## Liver proteome of male mice across diet-induced obesity and weight loss (1 to 539 of 5937)

Liver pieces were dissected from male mice made obese on a high-calorie diet and at later points after weight loss. The tissue was lysed in detergent and measured by data-independent acquisition mass spectrometry. All diet and timepoint groups are pooled here to describe the liver proteome in general.

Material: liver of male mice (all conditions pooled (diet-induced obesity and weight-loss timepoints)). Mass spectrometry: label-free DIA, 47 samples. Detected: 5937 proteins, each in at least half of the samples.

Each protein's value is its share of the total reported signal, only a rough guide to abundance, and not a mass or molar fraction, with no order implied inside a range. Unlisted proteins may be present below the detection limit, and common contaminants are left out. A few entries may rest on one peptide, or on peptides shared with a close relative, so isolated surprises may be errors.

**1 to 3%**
Adh1; Cps1; Fabp1; Gstm1; Gstm7; Gstp1; H4c1.

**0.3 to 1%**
Acaa2; Actg1; Ahcy; Akr1c6; Alb; Aldh1a1; Aldh2; Aldob; Ass1; Atp5f1a; Atp5f1b; Ca3; Cat; Ces3b; Eef1a1; Etfb; Fbp1; Gapdh; Glud1; Gnmt; Got2.
Gsta3; H1-3; H2ax; H2bc26/H2bu2; H2bc7/H2bc14/H2bc3/…; H3-5/H3-3a; Hba; Hbb-b1; Hmgcs2; Hsp90ab1; Ldha; Mdh1; Ppia; Prdx1; Prdx6; Rgn; Rida; Scp2; Slc25a5; Sod1; Sord.
Ubb/Ubc/Rps27a/…; Uox.

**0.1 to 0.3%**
Aadac; Acaa1a; Acadm; Acat1; Acat2; Aco2; Acox1; Acsl5; Adh5; Adk; Akr1a1; Aldh1a7; Aldh1b1; Aldh1l1; Aldh4a1; Aldh6a1; Aldh7a1; Aldoa; Anxa5; Arg1; Asl; Atp5f1c; Atp5me; Atp5mg; Atp5pd; Bdh1; Bhmt; Ces1d; Ces1f; Ces3a.
Comt; Cox4i1; Cox5b; Csad; Cth; Cyb5a; Cyb5b; Cyb5r3; Cycs; Cyp2f2; Dbi; Ddt; Decr1; Eef2; Ehhadh; Eno1; Eno3; Ephx2; Esd; Etfa; Fah; Fasn; Fmo5; Gapdhs; Glo1; Glul; Glyat; Gpd1; Gpx1; Grhpr.
Gstm3; Gstz1; H1-4; H2ac20/Hist2h2aa1; Hadh; Hadha; Hadhb; Hgd; Hint1; Hnrnpa2b1; Hpd; Hsd11b1; Hsd17b4; Hspa5; Hspa8; Hspa9; Hspd1; Hspe1; Idh1; Inmt; Krt18; Krt19; Krt8; Lap3; Mat1a; Mat2a; Mdh2; Mgst1; Mtco2; Mup20.
Ndrg2; Nme2; Otc; P4hb; Pah; Pbld2; Pc; Pcbd1; Pdia3; Pdia6; Pfn1; Pgk1; Pgm1; Pklr; Ppa1; Prdx3; Prdx5; Psap; Pygm; Rack1; Rdh7; Rpl13; Rpl18; Rpl27a; Rpl6; Rplp2; Rps14; Rps16; Rps18; Rps3.
Rps8; Rpsa; Sardh; Sdha; Selenbp2; Slc25a3; Slc25a4; Slc27a2; Suclg2; Tkfc; Tpi1; Tst; Tuba1c; Tubb4b; Txn; Ugp2; Ugt1a1; Ugt1a9; Ugt2b17; Uqcrc2; Uroc1; Ywhag.

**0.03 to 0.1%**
Abcd3; Abhd14b; Acaa1b; Acad11; Acadl; Acads; Acadvl; Acly; Aco1; Acot1; Acot13; Acox2; Acsf2; Acsl1; Acsm1; Actn4; Agxt; Aifm1; Ak2; Ak3; Akr1c13; Akr1d1; Akr7a2; Alad; Aldh3a2; Aldh8a1; Aldh9a1; Amacr; Amdhd1.
Anxa6; Aox3; Ap3b1; Apoa1; Apoe; Arf3/Arf1; Arhgdia; Arpc4; Aspdh; Atp1a1; Atp5f1d; Atp5mf; Atp5mk; Atp5pb; Atp5po; Baat; Blvrb; Bphl; Calm1/Calm2/Calm3; Calr; Canx; Cbr1; Cbs; Cct3; Cct8; Ces1; Ces2a; Ces2c; Ces2e.
Cfl1; Chdh; Cisd1; Cltc; Cmpk1; Copa; Cox5a; Cox6b1; Cox6c; Cpt2; Crip2; Cryz; Cs; Cstb; Ctsd; Ctsz; Cyc1; Cyp27a1; Cyp2a12; Cyp2a5; Cyp2d10; Cyp2d26; Cyp2d9; Cyp2e1; Cyp3a11; Dbt; Ddah1; Ddb1; Ddost.
Decr2; Dhdh; Dhrs1; Dhrs4; Dld; Dlst; Dmgdh; Dnajc25; Dpp4; Dpys; Dpysl4; Dstn; Ebp; Echdc2; Echs1; Eci1; Eci2; Eef1b; Eef1d; Eef1g; Eftud2; Eif4a1; Eif5a; Ephx1; Etfdh; Fau; Fdps; Fga; Fgg.
Fh; Fmo1; Ftcd; Ftl1; Galk1; Galm; Gbe1; Gcdh; Gclc; Gclm; Gdi2; Gk; Got1; Gpi; Gpt; Gsta2; Gsta4; Gstm6; Gsto1; Gstt1; Gulo; Gys2; H1-0; H2az1/H2az2; H6pd; Haao; Hacl1; Hibadh; Hint2.
Hmgcl; Hnrnpa3; Hnrnpab; Hnrnpc; Hnrnpk; Hnrnpu; Hoga1; Hsd17b13; Hsd17b2; Hsd17b6; Hsp90aa1; Hsp90b1; Hyou1; Idh2; Ivd; Keg1; Khk; Kmo; Kynu; Lasp1; Lgals9; Lmna; Lrrc59; Lypla1; Maob; Map4k4; Me1; Mettl26; Mpc2.
Msra; Mtarc2; Mthfd1; Mtrex; Mttp; Mup18/Mup6/Mup11; Mup2; Mybbp1a; Myh9; Myl6; Naprt; Ncl; Ndufa10; Ndufa13; Ndufa4; Ndufs1; Ndufs2; Ndufs3; Ndufs8; Ndufv1; Nipsnap1; Nipsnap2; Nit2; Nme1; Nnt; Nqo2; Oat; Ogdh; Pabpc1.
Park7; Pbld1; Pcbp1; Pck1; Pcyt2; Pdha1; Pdia4; Pebp1; Pecr; Pgam1; Pgd; Pgrmc1; Phb1; Phb2; Pipox; Pls3; Pola1; Por; Ppib; Prdx2; Prelp; Prkcsh; Psma7; Psmb6; Psmd4; Psmd8; Psme1; Ptma; Ptms.
Pygl; Qdpr; Qprt; Rab11b; Rab1a; Ran; Rdh16; Rdx; Reep6; Rpl10; Rpl10a; Rpl11; Rpl12; Rpl13a; Rpl14; Rpl15; Rpl17; Rpl18a; Rpl19; Rpl21; Rpl22; Rpl23a; Rpl24; Rpl26; Rpl27; Rpl28; Rpl31; Rpl35; Rpl35a.
Rpl38; Rpl4; Rpl7; Rpl7a; Rpl8; Rpl9; Rplp0; Rplp1; Rpn1; Rpn2; Rps10; Rps11; Rps12; Rps13; Rps15a; Rps19; Rps2; Rps20; Rps23; Rps25; Rps28; Rps3a; Rps4x; Rps6; Rps7; Rps9; Sar1b; Sdhb; Sds.
Sec14l2; Sec14l4; Sec61b; Selenbp1; Septin10; Serpina1c; Shmt2; Slc25a1; Slc25a13; Slc27a5; Slco1b2; Sod2; Spr; Sptan1; Ssr1; Ssr4; Stard10; Stt3a; Sucla2; Suclg1; Sult1a1; Sytl2; Taldo1; Tecr; Tf; Tgm2; Tkt; Tmem205; Tmt1b.
Tpm3; Ttc38; Ttr; Tuba4a; Tubb2a; Tubb5; Tufm; Txndc5; Ube2v1; Ugdh; Ugt1a6; Ugt2a3; Uqcr10; Uqcrb; Uqcrc1; Uqcrfs1; Urah; Urb1; Vcp; Vdac1; Vdac2; Vdac3; Vim; Ybx1; Ywhab; Ywhae; Ywhaz.

Liver fatty acid-binding protein tops the list, and urea cycle enzymes (carbamoyl-phosphate synthase 1, argininosuccinate synthase), gluconeogenic fructose-1,6-bisphosphatase and aldolase B, and ketogenic HMG-CoA synthase 2 rank highly. Several glutathione S-transferases and other detoxifying enzymes are abundant, as typical of male mouse liver. Hemoglobin reflects blood retained in this well-perfused organ.